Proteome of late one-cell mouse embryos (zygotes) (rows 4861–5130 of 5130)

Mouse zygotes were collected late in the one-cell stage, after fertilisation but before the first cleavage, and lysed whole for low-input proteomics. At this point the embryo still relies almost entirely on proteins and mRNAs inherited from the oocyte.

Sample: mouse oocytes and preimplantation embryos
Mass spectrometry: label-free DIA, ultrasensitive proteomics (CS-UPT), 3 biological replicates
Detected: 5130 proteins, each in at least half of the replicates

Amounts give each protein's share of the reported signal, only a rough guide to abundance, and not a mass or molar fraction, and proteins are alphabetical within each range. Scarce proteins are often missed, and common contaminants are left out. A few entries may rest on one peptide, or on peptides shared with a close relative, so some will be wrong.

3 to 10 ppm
gene,name
Aasdhppt,L-aminoadipate-semialdehyde dehydrogenase-phosphopantetheinyl transferase
Acsf3,"Malonate--CoA ligase ACSF3, mitochondrial"
Aldh1a2,Retinal dehydrogenase 2
Alg11,"GDP-Man:Man(3)GlcNAc(2)-PP-Dol alpha-1,2-mannosyltransferase"
Alg14,UDP-N-acetylglucosamine transferase subunit ALG14
Ankrd11,Ankyrin repeat domain-containing protein 11
Bag1,BAG family molecular chaperone regulator 1
Baiap2,BAR/IMD domain-containing adapter protein 2
Bcr,Breakpoint cluster region protein
Bltp3b,Bridge-like lipid transfer protein family member 3B
Bop1,Ribosome biogenesis protein BOP1
Ca1,Carbonic anhydrase 1
Cbfb,Core-binding factor subunit beta
Cd1d1,Antigen-presenting glycoprotein CD1d1
Cenps,Centromere protein S
Cep44,Centrosomal protein of 44 kDa
Cep95,Centrosomal protein of 95 kDa
Chtop,Chromatin target of PRMT1 protein
Ckap2l,Cytoskeleton-associated protein 2-like
Clk2,Dual specificity protein kinase CLK2
Cnih4,Protein cornichon homolog 4
Col7a1,Collagen alpha-1(VII) chain
Colgalt1,Procollagen galactosyltransferase 1
Cpd,Carboxypeptidase D
Crbn,Protein cereblon
Cyria,CYFIP-related Rac1 interactor A
Ddx56,Probable ATP-dependent RNA helicase DDX56
Dlg5,Disks large homolog 5
Dtd1,D-aminoacyl-tRNA deacylase 1
Ehmt1,Histone-lysine N-methyltransferase EHMT1
Enah,Protein enabled homolog
Enpp3,Ectonucleotide pyrophosphatase/phosphodiesterase family member 3
Epb41l4b,Band 4.1-like protein 4B
Fbxo21,F-box only protein 21
Fndc3a,Fibronectin type-III domain-containing protein 3A
Fpgt,Fucose-1-phosphate guanylyltransferase
Fyttd1,UAP56-interacting factor
Gemin8,Gem-associated protein 8
Gldc,"Glycine dehydrogenase (decarboxylating), mitochondrial"
Gtf2e1,General transcription factor IIE subunit 1
Gtf3c1,General transcription factor 3C polypeptide 1
Gucy2e,Retinal guanylyl cyclase 1
Heatr5b,HEAT repeat-containing protein 5B
Hmgcr,3-hydroxy-3-methylglutaryl-coenzyme A reductase
Hnrnph2,Heterogeneous nuclear ribonucleoprotein H2
Hps3,BLOC-2 complex member HPS3
Ice2,Little elongation complex subunit 2
Ikbkg,NF-kappa-B essential modulator
Ino80c,INO80 complex subunit C
Ints14,Integrator complex subunit 14
Itga2,Integrin alpha-2
Ivns1abp,Influenza virus NS1A-binding protein homolog
Kash5,Protein KASH5
Khnyn,Protein KHNYN
Klc4,Kinesin light chain 4
Ldb1,LIM domain-binding protein 1
Limd2,LIM domain-containing protein 2
Lmbrd2,G-protein coupled receptor-associated protein LMBRD2
Lrrc42,Leucine-rich repeat-containing protein 42
LRWD1,Leucine-rich repeat and WD repeat-containing protein 1
Ltv1,Protein LTV1 homolog
Lyrm9,LYR motif-containing protein 9
Map3k7,Mitogen-activated protein kinase kinase kinase 7
Med11,Mediator of RNA polymerase II transcription subunit 11
Midn,Midnolin
Mrps35,Small ribosomal subunit protein mS35
Mrs2,"Magnesium transporter MRS2 homolog, mitochondrial"
Mta2,Metastasis-associated protein MTA2
Mtf1,Metal regulatory transcription factor 1
Nek9,Serine/threonine-protein kinase Nek9
Nf1,Neurofibromin
Nfya,Nuclear transcription factor Y subunit alpha
Nmes1,Normal mucosa of esophagus-specific gene 1 protein
Nubp1,Cytosolic Fe-S cluster assembly factor NUBP1
Nucb2,Nucleobindin-2
Palb2,Partner and localizer of BRCA2
Pank4,4'-phosphopantetheine phosphatase
Papola,Poly(A) polymerase alpha
Pcgf6,Polycomb group RING finger protein 6
Phax,Phosphorylated adapter RNA export protein
Plin2,Perilipin-2
Plpp6,Polyisoprenoid diphosphate/phosphate phosphohydrolase PLPP6
Pof1b,Protein POF1B
Poldip3,Polymerase delta-interacting protein 3
Polr1g,DNA-directed RNA polymerase I subunit RPA34
Polr3k,DNA-directed RNA polymerase III subunit RPC10
Pop4,Ribonuclease P protein subunit p29
Ppfia3,Liprin-alpha-3
Ppp1r9b,Neurabin-2
Prim1,DNA primase small subunit
Ptprd,Receptor-type tyrosine-protein phosphatase delta
Ptprj,Receptor-type tyrosine-protein phosphatase eta
Pxn,Paxillin
Rbm33,RNA-binding protein 33
Rbsn,Rabenosyn-5
Rfesd,Rieske domain-containing protein
Ripk2,Receptor-interacting serine/threonine-protein kinase 2
Rmnd1,Required for meiotic nuclear division protein 1 homolog
Rnf115,E3 ubiquitin-protein ligase RNF115
Rpap2,Putative RNA polymerase II subunit B1 CTD phosphatase Rpap2
Saysd1,SAYSvFN domain-containing protein 1
Scrib,Protein scribble homolog
Sdhaf1,"Succinate dehydrogenase assembly factor 1, mitochondrial"
Selenos,Selenoprotein S
Sfxn2,Sideroflexin-2
Sgsm1,Small G protein signaling modulator 1
Sidt1,SID1 transmembrane family member 1
Slc25a38,Mitochondrial glycine transporter
Smc5,Structural maintenance of chromosomes protein 5
Smim20,Small integral membrane protein 20
Snap91,Clathrin coat assembly protein AP180
Snx1,Sorting nexin-1
Sort1,Sortilin
Sp110,Sp110 nuclear body protein
Srek1ip1,Protein SREK1IP1
Stau2,Double-stranded RNA-binding protein Staufen homolog 2
Steep1,STING ER exit protein
Svip,Small VCP/p97-interacting protein
TCAIM,"T-cell activation inhibitor, mitochondrial"
Tcf25,Ribosome quality control complex subunit TCF25
Thada,tRNA (32-2'-O)-methyltransferase regulator THADA
Thoc7,THO complex subunit 7 homolog
Timm10b,Mitochondrial import inner membrane translocase subunit Tim10 B
Tipin,TIMELESS-interacting protein
Tmbim1,Protein lifeguard 3
Tmco6,Transmembrane and coiled-coil domain-containing protein 6
Tpp1,Tripeptidyl-peptidase 1
Trim41,E3 ubiquitin-protein ligase TRIM41
Trim71,E3 ubiquitin-protein ligase TRIM71
Ubxn8,UBX domain-containing protein 8
Uevld,Ubiquitin-conjugating enzyme E2 variant 3
Uxt,Protein UXT
Vps37b,Vacuolar protein sorting-associated protein 37B
Wdr12,Ribosome biogenesis protein WDR12
Ylpm1,YLP motif-containing protein 1
Znf143,Zinc finger protein 143
Znf394,Zinc finger protein 394
Znf750,Zinc finger protein 750
Zng1,Zinc-regulated GTPase metalloprotein activator 1
Znrf2,E3 ubiquitin-protein ligase ZNRF2
Zrsr2,U2 small nuclear ribonucleoprotein auxiliary factor 35 kDa subunit-related protein 2

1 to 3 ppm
gene,protein
Abat,"4-aminobutyrate aminotransferase, mitochondrial"
Adi1,Acireductone dioxygenase
Aftph,Aftiphilin
Akap8,A-kinase anchor protein 8
Aldh18a1,Delta-1-pyrroline-5-carboxylate synthase
Ankrd13a,Ankyrin repeat domain-containing protein 13A
Atn1,Atrophin-1
Atr,Serine/threonine-protein kinase ATR
Atxn7,Ataxin-7
Borcs5,BLOC-1-related complex subunit 5
Cep70,Centrosomal protein of 70 kDa
Commd1,COMM domain-containing protein 1
Ctsh,Pro-cathepsin H
Ctu2,Cytoplasmic tRNA 2-thiolation protein 2
Cxxc1,CXXC-type zinc finger protein 1
Dguok,"Deoxyguanosine kinase, mitochondrial"
Dhx32,Putative pre-mRNA-splicing factor ATP-dependent RNA helicase DHX32
Dnajb3,DnaJ homolog subfamily B member 3
Dnajc17,DnaJ homolog subfamily C member 17
Dpf3,Zinc finger protein DPF3
Ebna1bp2,Probable rRNA-processing protein EBP2
Errfi1,ERBB receptor feedback inhibitor 1
Esf1,ESF1 homolog
Fancd2,Fanconi anemia group D2 protein homolog
Folr1,Folate receptor alpha
Gas6,Growth arrest-specific protein 6
Gata4,Transcription factor GATA-4
Gne,Bifunctional UDP-N-acetylglucosamine 2-epimerase/N-acetylmannosamine kinase
Gpatch2,G patch domain-containing protein 2
Gpr68,G-protein coupled receptor 68
Gtf2h1,General transcription factor IIH subunit 1
Hdgfl3,Hepatoma-derived growth factor-related protein 3
Hlcs,Biotin--protein ligase
Idh2,"Isocitrate dehydrogenase [NADP], mitochondrial"
Ilrun,Protein ILRUN
Katnb1,Katanin p80 WD40 repeat-containing subunit B1
Lage3,EKC/KEOPS complex subunit Lage3
Lama5,Laminin subunit alpha-5
Lrrc8b,Volume-regulated anion channel subunit LRRC8B
Lsp1,Lymphocyte-specific protein 1
Ltn1,E3 ubiquitin-protein ligase listerin
Mael,Protein maelstrom homolog
Mapkbp1,Mitogen-activated protein kinase-binding protein 1
Med31,Mediator of RNA polymerase II transcription subunit 31
Mettl5,rRNA N(6)-adenosine-methyltransferase METTL5
Mfsd14b,Hippocampus abundant transcript-like protein 1
Mfsd9,Major facilitator superfamily domain-containing protein 9
Mmtag2,Multiple myeloma tumor-associated protein 2 homolog
Mnat1,CDK-activating kinase assembly factor MAT1
Mrnip,MRN complex-interacting protein
Mrpl20,Large ribosomal subunit protein bL20m
Mrpl34,Large ribosomal subunit protein bL34m
Mrpl35,Large ribosomal subunit protein bL35m
Msn,Moesin
Mtnd5,NADH-ubiquinone oxidoreductase chain 5
Myo1e,Unconventional myosin-Ie
Ndufb1,NADH dehydrogenase [ubiquinone] 1 beta subcomplex subunit 1
Nfkb2,Nuclear factor NF-kappa-B p100 subunit
Nisch,Nischarin
Nol8,Nucleolar protein 8
Notch2,Neurogenic locus notch homolog protein 2
Ntaq1,Protein N-terminal glutamine amidohydrolase
Ostm1,Osteopetrosis-associated transmembrane protein 1
Pawr,PRKC apoptosis WT1 regulator protein
Pi4ka,Phosphatidylinositol 4-kinase alpha
Pias4,E3 SUMO-protein ligase PIAS4
Plcg1,"1-phosphatidylinositol 4,5-bisphosphate phosphodiesterase gamma-1"
Pno1,RNA-binding protein PNO1
Pola1,DNA polymerase alpha catalytic subunit
Ppil3,Peptidyl-prolyl cis-trans isomerase-like 3
Ppt1,Palmitoyl-protein thioesterase 1
Pradc1,Protease-associated domain-containing protein 1
Prex1,"Phosphatidylinositol 3,4,5-trisphosphate-dependent Rac exchanger 1 protein"
Rab31,Ras-related protein Rab-31
Rbm4,RNA-binding protein 4
Rmi1,RecQ-mediated genome instability protein 1
Rnaseh2a,Ribonuclease H2 subunit A
Rnf10,E3 ubiquitin-protein ligase RNF10
Rufy2,RUN and FYVE domain-containing protein 2
S100a14,Protein S100-A14
Serpini1,Neuroserpin
Sh3yl1,SH3 domain-containing YSC84-like protein 1
Shroom3,Protein Shroom3
Ska1,SKA complex subunit 1
Slc7a8,Large neutral amino acids transporter small subunit 2
Slc9a1,Sodium/hydrogen exchanger 1
Smcp,Sperm mitochondrial-associated cysteine-rich protein
Snx5,Sorting nexin-5
Sos1,Son of sevenless homolog 1
Ssna1,Microtubule nucleation factor SSNA1
Stat1,Signal transducer and activator of transcription 1
Stx3,Syntaxin-3
Taf4b,Transcription initiation factor TFIID subunit 4B
Tagln2,Transgelin-2
Tank,TRAF family member-associated NF-kappa-B activator
Tefm,"Transcription elongation factor, mitochondrial"
Timm13,Mitochondrial import inner membrane translocase subunit Tim13
Timm8b,Mitochondrial import inner membrane translocase subunit Tim8 B
Tjp3,Tight junction protein ZO-3
Tmem106c,Transmembrane protein 106C
Tmem134,Transmembrane protein 134
Tmem186,Transmembrane protein 186
Tmx4,Thioredoxin-related transmembrane protein 4
Tpk1,Thiamine pyrophosphokinase 1
Traip,E3 ubiquitin-protein ligase TRAIP
Trmt10a,tRNA methyltransferase 10 homolog A
Trmt1l,tRNA (guanine(27)-N(2))-dimethyltransferase
Tspan31,Tetraspanin-31
Tut7,Terminal uridylyltransferase 7
Ubiad1,UbiA prenyltransferase domain-containing protein 1
Vps26c,Vacuolar protein sorting-associated protein 26C
Vps28,Vacuolar protein sorting-associated protein 28 homolog
Vps37a,Vacuolar protein sorting-associated protein 37A
Znf330,Zinc finger protein 330
Znf654,Zinc finger protein 654

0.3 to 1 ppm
symbol,protein name
Atp2c2,Calcium-transporting ATPase type 2C member 2
Ccnl1,Cyclin-L1
Gpatch1,G patch domain-containing protein 1
Kif15,Kinesin-like protein KIF15
Lamc1,Laminin subunit gamma-1
Med21,Mediator of RNA polymerase II transcription subunit 21
Nsmce1,Non-structural maintenance of chromosomes element 1 homolog
Pdrg1,p53 and DNA damage-regulated protein 1
Rgs17,Regulator of G-protein signaling 17
Stat2,Signal transducer and activator of transcription 2
Tlk2,Serine/threonine-protein kinase tousled-like 2
Tor1aip2,"Torsin-1A-interacting protein 2, isoform IFRG15"

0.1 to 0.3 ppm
gene,name
Pecam1,Platelet endothelial cell adhesion molecule
Ppp1r14b,Protein phosphatase 1 regulatory subunit 14B